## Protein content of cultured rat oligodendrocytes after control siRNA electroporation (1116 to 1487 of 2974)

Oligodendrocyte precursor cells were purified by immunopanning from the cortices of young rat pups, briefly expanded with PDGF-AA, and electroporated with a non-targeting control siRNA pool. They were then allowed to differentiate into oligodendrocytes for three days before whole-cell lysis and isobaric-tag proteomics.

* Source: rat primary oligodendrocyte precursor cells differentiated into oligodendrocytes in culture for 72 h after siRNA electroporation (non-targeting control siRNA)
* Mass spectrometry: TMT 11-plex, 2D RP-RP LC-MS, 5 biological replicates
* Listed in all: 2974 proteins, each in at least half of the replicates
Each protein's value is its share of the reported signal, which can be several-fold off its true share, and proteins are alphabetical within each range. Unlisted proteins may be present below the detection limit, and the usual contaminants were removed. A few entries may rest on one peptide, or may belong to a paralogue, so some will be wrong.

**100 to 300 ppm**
gene_name	name
Abhd6	Monoacylglycerol lipase ABHD6
Abi1	Abl interactor 1
Abr	Active breakpoint cluster region-related protein
Acaa2	3-ketoacyl-CoA thiolase, mitochondrial
Acap2	Arf-GAP with coiled-coil, ANK repeat and PH domain-containing protein 2
Acot8	Acyl-coenzyme A thioesterase 8
Acp1	Low molecular weight phosphotyrosine protein phosphatase
Acyp2	Acylphosphatase-2
Agfg1	Arf-GAP domain and FG repeat-containing protein 1
Alad	Delta-aminolevulinic acid dehydratase
Aldh4a1	Delta-1-pyrroline-5-carboxylate dehydrogenase, mitochondrial
Apmap	Adipocyte plasma membrane-associated protein
Arfgap2	ADP-ribosylation factor GTPase-activating protein 2
Arpc1a	Actin-related protein 2/3 complex subunit 1A
Atg3	Ubiquitin-like-conjugating enzyme ATG3
Atp2b1	Plasma membrane calcium-transporting ATPase 1
Atp5me	ATP synthase F(0) complex subunit e, mitochondrial
Atp6v1f	V-type proton ATPase subunit F
Bag6	Large proline-rich protein BAG6
Cadm4	Cell adhesion molecule 4
Capg	Macrophage-capping protein
Capza1	F-actin-capping protein subunit alpha-1
Casp3	Caspase-3
Ccdc93	Coiled-coil domain-containing protein 93
Cd44	CD44 antigen
Cdc73	Parafibromin
Chid1	Chitinase domain-containing protein 1
Chkb	Choline/ethanolamine kinase
Chn2	Beta-chimaerin
Chordc1	Cysteine and histidine-rich domain-containing protein 1
Chp1	Calcineurin B homologous protein 1
Clcn3	H(+)/Cl(-) exchange transporter 3
Clpx	ATP-dependent clpX-like chaperone, mitochondrial
Cnot9	CCR4-NOT transcription complex subunit 9
Cog6	Conserved oligomeric Golgi complex subunit 6
Coq9	Ubiquinone biosynthesis protein COQ9, mitochondrial
Coro1a	Coronin-1A
Cpsf7	Cleavage and polyadenylation specificity factor subunit 7
Csk	Tyrosine-protein kinase CSK
Cyp2u1	Cytochrome P450 2U1
Dctn4	Dynactin subunit 4
Ddx39a	ATP-dependent RNA helicase DDX39A
Ddx4	Probable ATP-dependent RNA helicase DDX4
Dek	Protein DEK
Dhrs7b	Dehydrogenase/reductase SDR family member 7B
Dhx36	ATP-dependent DNA/RNA helicase DHX36
Dnajc5	DnaJ homolog subfamily C member 5
Dnm1	Dynamin-1
Dnmt1	DNA (cytosine-5)-methyltransferase 1
Dusp15	Dual specificity protein phosphatase 15
Dynlrb1	Dynein light chain roadblock-type 1
Echdc1	Ethylmalonyl-CoA decarboxylase
Eci1	Enoyl-CoA delta isomerase 1, mitochondrial
Eif2b3	Translation initiation factor eIF2B subunit gamma
Eif2s3	Eukaryotic translation initiation factor 2 subunit 3, X-linked
Eif6	Eukaryotic translation initiation factor 6
Epdr1	Mammalian ependymin-related protein 1
Exoc8	Exocyst complex component 8
F8a1	40-kDa huntingtin-associated protein
Fahd2a	Oxaloacetate tautomerase Fahd2a, mitochondrial
Fcho2	F-BAR domain only protein 2
Fen1	Flap endonuclease 1
Flot1	Flotillin-1
Gabarap	Gamma-aminobutyric acid receptor-associated protein
Gcsh	Glycine cleavage system H protein, mitochondrial
Gfm1	Elongation factor G, mitochondrial
Gfpt1	Glutamine--fructose-6-phosphate aminotransferase [isomerizing] 1
Ghitm	Growth hormone-inducible transmembrane protein
Git1	ARF GTPase-activating protein GIT1
Gna11	Guanine nucleotide-binding protein subunit alpha-11
Golga2	Golgin subfamily A member 2
Gpd2	Glycerol-3-phosphate dehydrogenase, mitochondrial
Gphn	Gephyrin
Grin2d	Glutamate receptor ionotropic, NMDA 2D
Gsk3a	Glycogen synthase kinase-3 alpha
Gss	Glutathione synthetase
Gstm5	Glutathione S-transferase Mu 5
Hacl1	2-hydroxyacyl-CoA lyase 1
Hbs1l	HBS1-like protein
Hdac1	Histone deacetylase 1
Hk2	Hexokinase-2
Hmga1	High mobility group protein HMG-I/HMG-Y
Hnrnph1	Heterogeneous nuclear ribonucleoprotein H
Homer1	Homer protein homolog 1
Homer3	Homer protein homolog 3
Iah1	Isoamyl acetate-hydrolyzing esterase 1 homolog
Ilkap	Integrin-linked kinase-associated serine/threonine phosphatase 2C
Jup	Junction plakoglobin
Kif21b	Kinesin-like protein KIF21B
Larp7	La-related protein 7
Lcmt1	Leucine carboxyl methyltransferase 1
Lgals3	Galectin-3
Lin7c	Protein lin-7 homolog C
Lman1	Protein ERGIC-53
Lpar1	Lysophosphatidic acid receptor 1
M6pr	Cation-dependent mannose-6-phosphate receptor
Map1lc3a	Microtubule-associated protein 1 light chain 3 alpha
Mlec	Malectin
Mpc2	Mitochondrial pyruvate carrier 2
Mpzl1	Myelin protein zero-like protein 1
Mrps31	Small ribosomal subunit protein mS31
Mt-atp8	ATP synthase F(0) complex subunit 8
Nae1	NEDD8-activating enzyme E1 regulatory subunit
Nap1l1	Nucleosome assembly protein 1-like 1
Ndufa10	NADH dehydrogenase [ubiquinone] 1 alpha subcomplex subunit 10, mitochondrial
Nf1	Neurofibromin
Ngly1	Peptide-N(4)-(N-acetyl-beta-glucosaminyl)asparagine amidase
Nubp1	Cytosolic Fe-S cluster assembly factor NUBP1
Nucks1	Nuclear ubiquitous casein and cyclin-dependent kinase substrate 1
Nup98	Nuclear pore complex protein Nup98-Nup96
Opcml	Opioid-binding protein/cell adhesion molecule
Osbpl1a	Oxysterol-binding protein-related protein 1
Pals1	Protein PALS1
Panx1	Pannexin-1
Pcnp	PEST proteolytic signal-containing nuclear protein
Pdcd6	Programmed cell death protein 6
Pdcl3	Phosducin-like protein 3
Pex19	Peroxisomal biogenesis factor 19
Pgrmc1	Membrane-associated progesterone receptor component 1
Pigs	GPI-anchor transamidase component PIGS
Plbd2	Putative phospholipase B-like 2
Pls3	Plastin-3
Ppp1r12a	Protein phosphatase 1 regulatory subunit 12A
Ppp1r9b	Neurabin-2
Prdx4	Peroxiredoxin-4
Prkar1a	cAMP-dependent protein kinase type I-alpha regulatory subunit
Prps1	Ribose-phosphate pyrophosphokinase 1
Prrc1	Protein PRRC1
Psmb6	Proteasome subunit beta type-6
Ptpn1	Tyrosine-protein phosphatase non-receptor type 1
Pxn	Paxillin
Q4G008	Uncharacterized protein KIAA0930 homolog
Rab8b	Ras-related protein Rab-8B
Rabep1	Rab GTPase-binding effector protein 1
Rala	Ras-related protein Ral-A
Rbm4b	RNA-binding protein 4B
Rexo2	Oligoribonuclease, mitochondrial
Ric8a	Chaperone Ric-8A
Rilpl1	RILP-like protein 1
Ripor2	Rho family-interacting cell polarization regulator 2
Rnmt	mRNA cap guanine-N(7) methyltransferase
Rock2	Rho-associated protein kinase 2
Rpl35	Large ribosomal subunit protein uL29
Scamp5	Secretory carrier-associated membrane protein 5
Scd1	Acyl-CoA desaturase 1
Setd3	Actin-histidine N-methyltransferase
Sfxn5	Sideroflexin-5
Skic8	Superkiller complex protein 8
Slc1a2	Excitatory amino acid transporter 2
Slc25a11	Mitochondrial 2-oxoglutarate/malate carrier protein
Slc2a1	Solute carrier family 2, facilitated glucose transporter member 1
Snx15	Sorting nexin-15
Soat1	Sterol O-acyltransferase 1
Spcs3	Signal peptidase complex subunit 3
Srsf9	Serine/arginine-rich splicing factor 9
Tbce	Tubulin-specific chaperone E
Tbcel	Tubulin-specific chaperone cofactor E-like protein
Tcea1	Transcription elongation factor A protein 1
Timm13	Mitochondrial import inner membrane translocase subunit Tim13
Tmsb4x	Thymosin beta-4
Tnr	Tenascin-R
Tomm40	Mitochondrial import receptor subunit TOM40 homolog
Tpd52l2	Tumor protein D54
Tpm1	Tropomyosin alpha-1 chain
Tprg1l	Tumor protein p63-regulated gene 1-like protein
Tprn	Taperin
Trappc4	Trafficking protein particle complex subunit 4
Tsnax	Translin-associated protein X
Tubb3	Tubulin beta-3 chain
Ubl3	Ubiquitin-like protein 3
Ubl4a	Ubiquitin-like protein 4A
Ubxn1	UBX domain-containing protein 1
Uchl3	Ubiquitin carboxyl-terminal hydrolase isozyme L3
Vamp7	Vesicle-associated membrane protein 7
Vps28	Vacuolar protein sorting-associated protein 28 homolog
Wasf1	Actin-binding protein WASF1
Wasl	Actin nucleation-promoting factor WASL
Wbp11	WW domain-binding protein 11
Wbp2	WW domain-binding protein 2
Wdr44	WD repeat-containing protein 44
Ylpm1	YLP motif-containing protein 1
Zdhhc17	Palmitoyltransferase ZDHHC17
Zw10	Centromere/kinetochore protein zw10 homolog

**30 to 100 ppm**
symbol	description
Abhd17b	Alpha/beta hydrolase domain-containing protein 17B
Acads	Short-chain specific acyl-CoA dehydrogenase, mitochondrial
Acbd3	Golgi resident protein GCP60
Acbd5	Acyl-CoA-binding domain-containing protein 5
Acp2	Lysosomal acid phosphatase
Aga	N(4)-(Beta-N-acetylglucosaminyl)-L-asparaginase
Ago2	Protein argonaute-2
Ampd2	AMP deaminase 2
Amph	Amphiphysin
Aplp2	Amyloid beta precursor like protein 2
Arf5	ADP-ribosylation factor 5
Arfgap1	ADP-ribosylation factor GTPase-activating protein 1
Arglu1	Arginine and glutamate-rich protein 1
Armt1	Damage-control phosphatase ARMT1
Arpp19	cAMP-regulated phosphoprotein 19
Atg7	Ubiquitin-like modifier-activating enzyme ATG7
Atl3	Atlastin-3
Atp5f1d	ATP synthase F(1) complex subunit delta, mitochondrial
Atp5if1	ATPase inhibitor, mitochondrial
Atp5mf	ATP synthase F(0) complex subunit f, mitochondrial
B1WC88	UPF0729 protein C18orf32 homolog
Bax	Apoptosis regulator BAX
Bcar1	Breast cancer anti-estrogen resistance protein 1
Bckdha	2-oxoisovalerate dehydrogenase subunit alpha, mitochondrial
Brsk1	Serine/threonine-protein kinase BRSK1
Bsg	Basigin
Ca2	Carbonic anhydrase 2
Camk2d	Calcium/calmodulin-dependent protein kinase type II subunit delta
Camsap2	Calmodulin-regulated spectrin-associated protein 2
Casr	Extracellular calcium-sensing receptor
Ccdc127	Coiled-coil domain-containing protein 127
Ccdc22	Coiled-coil domain-containing protein 22
Cdipt	CDP-diacylglycerol--inositol 3-phosphatidyltransferase
Cdk4	Cyclin-dependent kinase 4
Crat	Carnitine O-acetyltransferase
Ctbp1	C-terminal-binding protein 1
Ctps2	CTP synthase 2
Cttnbp2	Cortactin-binding protein 2
Cybc1	Cytochrome b-245 chaperone 1
Cyp20a1	Cytochrome P450 20A1
Dad1	Dolichyl-diphosphooligosaccharide--protein glycosyltransferase subunit DAD1
Dcakd	Dephospho-CoA kinase domain-containing protein
Ddah1	N(G),N(G)-dimethylarginine dimethylaminohydrolase 1
Dlgap4	Disks large-associated protein 4
Dnajc10	DnaJ homolog subfamily C member 10
Ech1	Delta(3,5)-Delta(2,4)-dienoyl-CoA isomerase, mitochondrial
Eif2b2	Translation initiation factor eIF2B subunit beta
Erap1	Endoplasmic reticulum aminopeptidase 1
Ero1a	ERO1-like protein alpha
Exoc3	Exocyst complex component 3
Exoc5	Exocyst complex component 5
Exoc7	Exocyst complex component 7
Fads1	Acyl-CoA (8-3)-desaturase
Fah	Fumarylacetoacetase
Fbxo6	F-box only protein 6
Fbxo7	F-box only protein 7
Fdxr	NADPH:adrenodoxin oxidoreductase, mitochondrial
Fgfr4	Fibroblast growth factor receptor 4
Fhl1	Four and a half LIM domains protein 1
Fkbp8	Peptidyl-prolyl cis-trans isomerase FKBP8
Fnta	Protein farnesyltransferase/geranylgeranyltransferase type-1 subunit alpha
Fuca1	Tissue alpha-L-fucosidase
Gak	Cyclin-G-associated kinase
Gclc	Glutamate--cysteine ligase catalytic subunit
Gdpd1	Lysophospholipase D GDPD1
Gnai3	Guanine nucleotide-binding protein G(i) subunit alpha-3
Gnaq	Guanine nucleotide-binding protein G(q) subunit alpha
Gnb1	Guanine nucleotide-binding protein G(I)/G(S)/G(T) subunit beta-1
Gnl3	Guanine nucleotide-binding protein-like 3
Gnpat	Dihydroxyacetone phosphate acyltransferase
Golga5	Golgin subfamily A member 5
Golph3	Golgi phosphoprotein 3
Gpm6a	Neuronal membrane glycoprotein M6-a
Gpr17	Uracil nucleotide/cysteinyl leukotriene receptor
Gpsm1	G-protein-signaling modulator 1
Gsr	Glutathione reductase
Gstt2	Glutathione S-transferase theta-2
Gtpbp1	GTP-binding protein 1
Gtpbp4	GTP-binding protein 4
Hdgfl2	Hepatoma-derived growth factor-related protein 2
Hexb	Beta-hexosaminidase subunit beta
Hspb1	Heat shock protein beta-1
Hspbp1	Hsp70-binding protein 1
Jpt2	Jupiter microtubule associated homolog 2
Kyat1	Kynurenine--oxoglutarate transaminase 1
Lbr	Delta(14)-sterol reductase LBR
Lgals1	Galectin-1
Lrrc57	Leucine-rich repeat-containing protein 57
Mgrn1	E3 ubiquitin-protein ligase MGRN1
Minpp1	Multiple inositol polyphosphate phosphatase 1
Mmgt1	ER membrane protein complex subunit 5
Mog	Myelin-oligodendrocyte glycoprotein
Mrpl11	Large ribosomal subunit protein uL11m
Msi1	RNA-binding protein Musashi homolog 1
Mvp	Major vault protein
Myg1	MYG1 exonuclease
Naa35	N-alpha-acetyltransferase 35, NatC auxiliary subunit
Naxe	NAD(P)H-hydrate epimerase
Ncstn	Nicastrin
Ndufs4	NADH dehydrogenase [ubiquinone] iron-sulfur protein 4, mitochondrial
Necap2	Adaptin ear-binding coat-associated protein 2
Nherf2	Na(+)/H(+) exchange regulatory cofactor NHE-RF2
Nova1	RNA-binding protein Nova-1
Nudcd2	NudC domain-containing protein 2
Nudt5	ADP-sugar pyrophosphatase
Nup153	Nuclear pore complex protein Nup153
Nup210	Nuclear pore membrane glycoprotein 210
Nup62	Nuclear pore glycoprotein p62
Nxf1	Nuclear RNA export factor 1
Ogfr	Opioid growth factor receptor
Pafah1b2	Platelet-activating factor acetylhydrolase IB subunit alpha2
Pccb	Propionyl-CoA carboxylase beta chain, mitochondrial
Pde4b	3',5'-cyclic-AMP phosphodiesterase 4B
Pepd	Xaa-Pro dipeptidase
Pes1	Pescadillo homolog
Pex14	Peroxisomal membrane protein PEX14
Pgp	Glycerol-3-phosphate phosphatase
Pgrmc2	Membrane-associated progesterone receptor component 2
Plrg1	Pleiotropic regulator 1
Pofut1	GDP-fucose protein O-fucosyltransferase 1
Ppil3	Peptidyl-prolyl cis-trans isomerase-like 3
Ppm1b	Protein phosphatase 1B
Ppp1r10	Serine/threonine-protein phosphatase 1 regulatory subunit 10
Ppp2r5b	Serine/threonine-protein phosphatase 2A 56 kDa regulatory subunit beta isoform
Ppp4c	Serine/threonine-protein phosphatase 4 catalytic subunit
Preb	Guanine nucleotide-exchange factor SEC12
Prkca	Protein kinase C alpha type
Prkcq	Protein kinase C theta type
Prpf6	Pre-mRNA-processing factor 6
Prps2	Ribose-phosphate pyrophosphokinase 2
Prpsap2	Phosphoribosyl pyrophosphate synthase-associated protein 2
Prune1	Exopolyphosphatase PRUNE1
Psph	Phosphoserine phosphatase
Ptbp2	Polypyrimidine tract-binding protein 2
Ptgr2	Prostaglandin reductase 2
Qprt	Nicotinate-nucleotide pyrophosphorylase [carboxylating]
Rab12	Ras-related protein Rab-12
Rab35	Ras-related protein Rab-35
Rab4a	Ras-related protein Rab-4A
Rabggtb	Geranylgeranyl transferase type-2 subunit beta
Rap2b	Ras-related protein Rap-2b
Rbmx	RNA-binding motif protein, X chromosome
Rbmxl1	RNA binding motif protein, X-linked-like-1
Retsat	All-trans-retinol 13,14-reductase
Rplp1	Large ribosomal subunit protein P1
Rps28	Small ribosomal subunit protein eS28
Rps29	Small ribosomal subunit protein uS14
Rraga	Ras-related GTP-binding protein A
Scamp1	Secretory carrier-associated membrane protein 1
Scyl1	N-terminal kinase-like protein
Slc20a2	Sodium-dependent phosphate transporter 2
Slc6a6	Sodium- and chloride-dependent taurine transporter
Smarce1	SWI/SNF-related matrix-associated actin-dependent regulator of chromatin subfamily E member 1
Snap23	Synaptosomal-associated protein 23
Snu13	NHP2-like protein 1
Sord	Sorbitol dehydrogenase
Spast	Spastin
Spon1	Spondin-1
Sptlc2	Serine palmitoyltransferase 2
Srsf2	Serine/arginine-rich splicing factor 2
Stambp	STAM-binding protein
Stmn4	Stathmin-4
Stoml2	Stomatin-like protein 2, mitochondrial
Stx1b	Syntaxin-1B
Stx2	Syntaxin-2
Stx5	Syntaxin-5
Stx6	Syntaxin-6
Syt1	Synaptotagmin-1
Taok1	Serine/threonine-protein kinase TAO1
Tmem120a	Transmembrane protein 120A
Tpp1	Tripeptidyl-peptidase 1
Tppp3	Tubulin polymerization-promoting protein family member 3
Tram1	Translocating chain-associated membrane protein 1
Trappc13	Trafficking protein particle complex subunit 13
Trappc2b	Trafficking protein particle complex subunit 2B
Ttgn1	Trans-Golgi network integral membrane protein TGN38
Ube2d3	Ubiquitin-conjugating enzyme E2 D3
Ublcp1	Ubiquitin-like domain-containing CTD phosphatase 1
Ubtf	Nucleolar transcription factor 1
Ugdh	UDP-glucose 6-dehydrogenase
Uqcc2	Ubiquinol-cytochrome-c reductase complex assembly factor 2
Usp19	Ubiquitin carboxyl-terminal hydrolase 19
Usp4	Ubiquitin carboxyl-terminal hydrolase 4
Vps35l	VPS35 endosomal protein-sorting factor-like
Vps36	Vacuolar protein-sorting-associated protein 36
Wdr18	WD repeat-containing protein 18
Wdr26	WD repeat-containing protein 26
Wipf1	WAS/WASL-interacting protein family member 1
Yipf3	Protein YIPF3